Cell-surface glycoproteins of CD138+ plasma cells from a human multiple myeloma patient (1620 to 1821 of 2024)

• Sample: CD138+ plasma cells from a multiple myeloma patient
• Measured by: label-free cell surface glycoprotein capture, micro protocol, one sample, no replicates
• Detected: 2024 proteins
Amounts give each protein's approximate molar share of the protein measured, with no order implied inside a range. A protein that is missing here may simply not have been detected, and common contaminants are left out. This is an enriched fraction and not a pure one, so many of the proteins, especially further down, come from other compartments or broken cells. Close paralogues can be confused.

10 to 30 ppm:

| symbol | name | known location |
| --- | --- | --- |
| CHPF | Chondroitin sulfate synthase 2 | Golgi and cytoplasm |
| CIAO2A | Cytosolic iron-sulfur assembly component 2A | cytoplasm |
| ENPP4/ENPP7 | Bis(5'-adenosyl)-triphosphatase ENPP4 | cell membrane |
| FOXRED1 | FAD-dependent oxidoreductase domain-containing protein 1 | mitochondrion |
| MRPL44 | Large ribosomal subunit protein mL44 | mitochondrion |
| MSTO1 | Protein misato homolog 1 | mitochondrion and cytoplasm |
| NAXE | NAD(P)H-hydrate epimerase | mitochondrion and secreted |
| NBAS | NBAS subunit of NRZ tethering complex | cytoplasm and endoplasmic reticulum |
| NLN | Neurolysin, mitochondrial | mitochondrion and cytoplasm |
| NUDT19 | Acyl-coenzyme A diphosphatase NUDT19 | peroxisome |
| PITRM1 | Presequence protease, mitochondrial | mitochondrion |
| SARDH | Sarcosine dehydrogenase, mitochondrial | mitochondrion |
| SIAE | Sialate O-acetylesterase | lysosome and cytoplasm |
| SUN2 | SUN domain-containing protein 2 | nucleus and endosome membrane |
| TGFB1 | Transforming growth factor beta-1 proprotein | secreted and extracellular space |
| THYN1 | Thymocyte nuclear protein 1 | nucleus |
| TLN1 | Talin-1 | cell projection and ruffle membrane |
| TMEM201 | Transmembrane protein 201 | nucleus and cytoplasm |
| TMEM231 | Transmembrane protein 231 | cell projection and cilium membrane |
| TRNT1 | CCA tRNA nucleotidyltransferase 1, mitochondrial | mitochondrion and cytoplasm |

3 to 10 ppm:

| symbol | protein name | known location |
| --- | --- | --- |
| AARS2 | Alanine--tRNA ligase, mitochondrial | mitochondrion |
| ABCA7 | Phospholipid-transporting ATPase ABCA7 | cell membrane and Golgi |
| ABCB7 | Iron-sulfur clusters transporter ABCB7, mitochondrial | mitochondrion |
| ABCF1 | ATP-binding cassette sub-family F member 1 | cytoplasm and nucleus |
| ACACA | Acetyl-CoA carboxylase 1 | cytoplasm and cytosol |
| ACTL6A | Actin-like protein 6A | nucleus |
| ACTR2 | Actin-related protein 2 | cytoplasm and cytoskeleton |
| ADSL | Adenylosuccinate lyase |  |
| AGPS | Alkyldihydroxyacetonephosphate synthase, peroxisomal | peroxisome |
| AIP | AH receptor-interacting protein | cytoplasm |
| ALDH16A1 | Aldehyde dehydrogenase family 16 member A1 |  |
| ALOX5 | Polyunsaturated fatty acid 5-lipoxygenase | cytoplasm and nucleus |
| ANXA11 | Annexin A11 | cytoplasm and melanosome |
| AP1M1/AP1M2 | AP-1 complex subunit mu-1 | Golgi and cytoplasmic vesicle |
| AP1S1 | AP-1 complex subunit sigma-1A | Golgi and cytoplasmic vesicle membrane |
| APEH | Acylamino-acid-releasing enzyme | cytoplasm |
| ARFGAP2 | ADP-ribosylation factor GTPase-activating protein 2 | cytoplasm and Golgi |
| ARHGAP30 | Rho GTPase-activating protein 30 | cytoplasmic vesicle |
| ARPC1B | Actin-related protein 2/3 complex subunit 1B | cytoplasm and cytoskeleton |
| ATP2C1 | Calcium-transporting ATPase type 2C member 1 | Golgi |
| ATP6V0A2 | V-type proton ATPase 116 kDa subunit a 2 | cell membrane and endosome membrane |
| ATP6V1E1 | V-type proton ATPase subunit E 1 | apical cell membrane and cytoplasmic vesicle |
| BID | BH3-interacting domain death agonist | cytoplasm and mitochondrion |
| BTD | Biotinidase | secreted and extracellular space |
| C8orf82 | UPF0598 protein C8orf82 |  |
| CASK | Peripheral plasma membrane protein CASK | nucleus and cytoplasm |
| CBX5 | Chromobox protein homolog 5 | nucleus and chromosome |
| CCPG1 | Cell cycle progression protein 1 | cytoplasmic granule membrane |
| CHERP | Calcium homeostasis endoplasmic reticulum protein | cytoplasm and perinuclear region |
| CHPF2 | Chondroitin sulfate glucuronyltransferase | Golgi |
| CHSY1 | Chondroitin sulfate synthase 1 | Golgi and secreted |
| CLCN3/CLCN5/CLCN4 | H(+)/Cl(-) exchange transporter 3 | early endosome membrane and late endosome membrane |
| CMAS | N-acylneuraminate cytidylyltransferase | nucleus |
| CMPK1 | UMP-CMP kinase | nucleus and cytoplasm |
| COASY | Bifunctional coenzyme A synthase | cytoplasm and mitochondrion |
| COPS2 | COP9 signalosome complex subunit 2 | cytoplasm and nucleus |
| CPD | Carboxypeptidase D | cell membrane |
| CPNE3 | Copine-3 | nucleus and cytoplasm |
| CRNKL1 | Crooked neck-like protein 1 | nucleus |
| CSDE1 | Cold shock domain-containing protein E1 | cytoplasm and stress granule |
| CSK | Tyrosine-protein kinase CSK | cytoplasm and cell membrane |
| CYFIP1/CYFIP2 | Cytoplasmic FMR1-interacting protein 1 | cytoplasm and perinuclear region |
| DCAF1 | DDB1- and CUL4-associated factor 1 | cytoplasm and nucleus |
| DDX47 | Probable ATP-dependent RNA helicase DDX47 | nucleus and nucleolus |
| DHX30 | ATP-dependent RNA helicase DHX30 | cytoplasm and mitochondrion |
| DIP2B | Disco-interacting protein 2 homolog B | cell projection and dendrite |
| DNAJA2 | DnaJ homolog subfamily A member 2 | membrane |
| DNAJB2 | DnaJ homolog subfamily B member 2 | cytoplasm and nucleus |
| DTX3L | E3 ubiquitin-protein ligase DTX3L | cytoplasm and nucleus |
| DUT | Deoxyuridine 5'-triphosphate nucleotidohydrolase, mitochondrial | nucleus and mitochondrion |
| DYNC1LI1 | Cytoplasmic dynein 1 light intermediate chain 1 | cytoplasm and chromosome |
| ECPAS | Proteasome adapter and scaffold protein ECM29 | endoplasmic reticulum and endosome |
| EEFSEC | Selenocysteine-specific elongation factor | cytoplasm and nucleus |
| EHD4 | EH domain-containing protein 4 | early endosome membrane and recycling endosome membrane |
| EIF2AK2 | Interferon-induced, double-stranded RNA-activated protein kinase | cytoplasm and nucleus |
| EPB41 | Protein 4.1 | cytoplasm and cytoskeleton |
| ERLIN1 | Erlin-1 | endoplasmic reticulum |
| FAM98A | Protein FAM98A |  |
| FOXK1 | Forkhead box protein K1 | nucleus and cytoplasm |
| FXR2 | RNA-binding protein FXR2 | cytoplasm and cytoplasmic ribonucleoprotein granule |
| GALNT3 | Polypeptide N-acetylgalactosaminyltransferase 3 | Golgi |
| GART | Trifunctional purine biosynthetic protein adenosine-3 |  |
| GCN1 | Stalled ribosome sensor GCN1 | cytoplasm |
| GHDC | GH3 domain-containing protein | endoplasmic reticulum and nucleus |
| GNPTAB | N-acetylglucosamine-1-phosphotransferase subunits alpha/beta | Golgi |
| GPS1 | COP9 signalosome complex subunit 1 | cytoplasm and nucleus |
| GSPT1/GSPT2 | Eukaryotic peptide chain release factor GTP-binding subunit ERF3A |  |
| GTPBP4 | GTP-binding protein 4 | nucleus and nucleolus |
| HID1 | Protein HID1 | cytoplasm and Golgi |
| HMCES | Abasic site processing protein HMCES | chromosome |
| HSDL2 | Hydroxysteroid dehydrogenase-like protein 2 | peroxisome and mitochondrion |
| HSPB1 | Heat shock protein beta-1 | cytoplasm and nucleus |
| IPO7 | Importin-7 | cytoplasm and nucleus |
| IQGAP2 | Ras GTPase-activating-like protein IQGAP2 |  |
| KTN1 | Kinectin | endoplasmic reticulum |
| KYAT3 | Kynurenine--oxoglutarate transaminase 3 |  |
| LARP7 | La-related protein 7 | nucleus and nucleoplasm |
| LARS2 | Leucine--tRNA ligase, mitochondrial | mitochondrion |
| LAS1L | Ribosomal biogenesis protein LAS1L | nucleus and nucleolus |
| LGALS8 | Galectin-8 | cytoplasmic vesicle and cytoplasm |
| MACROH2A1 | Core histone macro-H2A.1 | nucleus and chromosome |
| MCM4 | DNA replication licensing factor MCM4 | nucleus and chromosome |
| MCM5 | DNA replication licensing factor MCM5 | nucleus and chromosome |
| MCUR1 | Mitochondrial calcium uniporter regulator 1 | mitochondrion |
| MEF2D/MEF2C/MEF2A | Myocyte-specific enhancer factor 2D | nucleus |
| MEPCE | 7SK snRNA methylphosphate capping enzyme | nucleus |
| MFN2 | Mitofusin-2 | mitochondrion |
| MRPL19 | Large ribosomal subunit protein bL19m | mitochondrion |
| MRPL2 | Large ribosomal subunit protein uL2m | mitochondrion |
| MRPL22 | Large ribosomal subunit protein uL22m | mitochondrion |
| MRPL38 | Large ribosomal subunit protein mL38 | mitochondrion |
| MRPL39 | Large ribosomal subunit protein mL39 | mitochondrion |
| MRPL45 | Large ribosomal subunit protein mL45 | mitochondrion |
| MRPS27 | Small ribosomal subunit protein mS27 | cytoplasm and mitochondrion |
| MRPS31 | Small ribosomal subunit protein mS31 | mitochondrion |
| MTHFD1L | Monofunctional C1-tetrahydrofolate synthase, mitochondrial | mitochondrion |
| MTIF2 | Translation initiation factor IF-2, mitochondrial | mitochondrion |
| NADK2 | NAD kinase 2, mitochondrial | mitochondrion |
| NAE1 | NEDD8-activating enzyme E1 regulatory subunit | cell membrane |
| NAGPA | N-acetylglucosamine-1-phosphodiester alpha-N-acetylglucosaminidase | Golgi |
| NOP9 | Nucleolar protein 9 |  |
| NSUN4 | 5-cytosine rRNA methyltransferase NSUN4 | mitochondrion |
| NUP160 | Nuclear pore complex protein Nup160 | nucleus and nuclear pore complex |
| NUP85 | Nuclear pore complex protein Nup85 | nucleus and nuclear pore complex |
| NUP98 | Nuclear pore complex protein Nup98-Nup96 | nucleus and nuclear pore complex |
| OSBP | Oxysterol-binding protein 1 | cytoplasm and cytosol |
| PARS2 | Probable proline--tRNA ligase, mitochondrial | mitochondrion |
| PFKM | ATP-dependent 6-phosphofructokinase, muscle type | cytoplasm |
| PNPLA6 | Patatin-like phospholipase domain-containing protein 6 | endoplasmic reticulum |
| POLR2B | DNA-directed RNA polymerase II subunit RPB2 | nucleus |
| POR | NADPH--cytochrome P450 reductase | endoplasmic reticulum |
| PPP6C | Serine/threonine-protein phosphatase 6 catalytic subunit | mitochondrion and cytoplasm |
| PRMT5 | Protein arginine N-methyltransferase 5 | cytoplasm and nucleus |
| PRP4K | Serine/threonine-protein kinase PRP4 homolog | nucleus and chromosome |
| PRPF3 | U4/U6 small nuclear ribonucleoprotein Prp3 | nucleus |
| PRPSAP2 | Phosphoribosyl pyrophosphate synthase-associated protein 2 |  |
| PTPN6 | Tyrosine-protein phosphatase non-receptor type 6 | cytoplasm and nucleus |
| RAB13 | Ras-related protein Rab-13 | cell membrane and cytoplasmic vesicle membrane |
| RAB27A | Ras-related protein Rab-27A | membrane and melanosome |
| RABL6 | Rab-like protein 6 | cytoplasm and nucleus |
| RAE1 | mRNA export factor RAE1 | cytoplasm and nucleus |
| RANBP1 | Ran-specific GTPase-activating protein |  |
| RANBP2 | E3 SUMO-protein ligase RanBP2 | nucleus and nuclear pore complex |
| RANGAP1 | Ran GTPase-activating protein 1 | cytoplasm and nucleus |
| RAVER1 | Ribonucleoprotein PTB-binding 1 | nucleus and cytoplasm |
| RBM15 | RNA-binding protein 15 | nucleus and nucleoplasm |
| RCC2 | Protein RCC2 | nucleus and nucleolus |
| RHOT1 | Mitochondrial Rho GTPase 1 | mitochondrion |
| RNPEP | Aminopeptidase B | secreted |
| RPA1 | Replication protein A 70 kDa DNA-binding subunit | nucleus and pml body |
| RPP30 | Ribonuclease P protein subunit p30 | nucleus and nucleolus |
| RTN3 | Reticulon-3 | endoplasmic reticulum and Golgi |
| SEC16A | Protein transport protein Sec16A | endoplasmic reticulum and Golgi |
| SEC23IP | SEC23-interacting protein | cytoplasmic vesicle and copii-coated vesicle membrane |
| SEPTIN2 | Septin-2 | cytoplasm and cytoskeleton |
| SLC12A4 | Solute carrier family 12 member 4 | cell membrane |
| SLC12A9 | Solute carrier family 12 member 9 | cell membrane and lysosome |
| SLC16A3 | Monocarboxylate transporter 4 | cell membrane and basolateral cell membrane |
| SLC25A40 | Mitochondrial glutathione transporter SLC25A40 | mitochondrion |
| SMARCA4 | SWI/SNF-related matrix-associated actin-dependent regulator of chromatin subfamily A member 4 | nucleus |
| SMARCC2/SMARCC1 | SWI/SNF complex subunit SMARCC2 | nucleus |
| SMARCE1 | SWI/SNF-related matrix-associated actin-dependent regulator of chromatin subfamily E member 1 | nucleus |
| SMCHD1 | Structural maintenance of chromosomes flexible hinge domain-containing protein 1 | chromosome |
| SMPD4 | Sphingomyelin phosphodiesterase 4 | endoplasmic reticulum and Golgi |
| SNW1 | SNW domain-containing protein 1 | nucleus |
| SNX18 | Sorting nexin-18 | endomembrane system and endosome membrane |
| SON | Protein SON | nucleus |
| SORD | Sorbitol dehydrogenase | mitochondrion and cell projection |
| SPG7 | Mitochondrial inner membrane m-AAA protease component paraplegin | mitochondrion |
| SPTAN1 | Spectrin alpha chain, non-erythrocytic 1 | cytoplasm and cytoskeleton |
| SRGAP2/SRGAP2B/SRGAP2C | SLIT-ROBO Rho GTPase-activating protein 2 | cell membrane and cell projection |
| SRP54 | Signal recognition particle subunit SRP54 | nucleus and cytoplasm |
| SSTR3 | Somatostatin receptor type 3 | cell membrane |
| STS | Steryl-sulfatase | cytoplasmic vesicle and secretory vesicle |
| STX7 | Syntaxin-7 | early endosome membrane |
| STXBP2 | Syntaxin-binding protein 2 |  |
| SULF2 | Extracellular sulfatase Sulf-2 | endoplasmic reticulum and Golgi |
| SYT1/SYT5/SYT2 | Synaptotagmin-1 | cytoplasmic vesicle and secretory vesicle membrane |
| TCERG1 | Transcription elongation regulator 1 | nucleus |
| TFB1M | Dimethyladenosine transferase 1, mitochondrial | mitochondrion |
| THOC2 | THO complex subunit 2 | nucleus and cytoplasm |
| TIMM21 | Mitochondrial import inner membrane translocase subunit Tim21 | mitochondrion |
| TMEM209 | Transmembrane protein 209 | membrane and nucleus |
| TMEM62 | Transmembrane protein 62 | membrane |
| TMF1 | TATA element modulatory factor | cytoplasm and nucleus |
| TOR3A | Torsin-3A | cytoplasm and endoplasmic reticulum |
| TPR | Nucleoprotein TPR | nucleus and nuclear pore complex |
| TRABD | TraB domain-containing protein |  |
| TRIM25 | E3 ubiquitin/ISG15 ligase TRIM25 | cytoplasm and stress granule |
| TRMT1L | tRNA (guanine(27)-N(2))-dimethyltransferase | nucleus and nucleolus |
| TSG101 | Tumor susceptibility gene 101 protein | cytoplasm and early endosome membrane |
| USP7 | Ubiquitin carboxyl-terminal hydrolase 7 | nucleus and cytoplasm |
| VPS28 | Vacuolar protein sorting-associated protein 28 homolog | cell membrane and late endosome membrane |
| WDR33 | pre-mRNA 3' end processing protein WDR33 | nucleus |
| WDR82 | WD repeat-containing protein 82 | nucleus and chromosome |
| XAB2 | Pre-mRNA-splicing factor SYF1 | nucleus |
| XPOT | Exportin-T | nucleus and cytoplasm |
| YIF1A | Protein YIF1A | endoplasmic reticulum and Golgi |
| YWHAH | 14-3-3 protein eta |  |
| ZDHHC5 | Palmitoyltransferase ZDHHC5 | cell membrane and synapse |
| ZNF622 | Cytoplasmic 60S subunit biogenesis factor ZNF622 | cytoplasm and nucleus |
| ZNG1A/ZNG1B/ZNG1E/… | Zinc-regulated GTPase metalloprotein activator 1A | nucleus |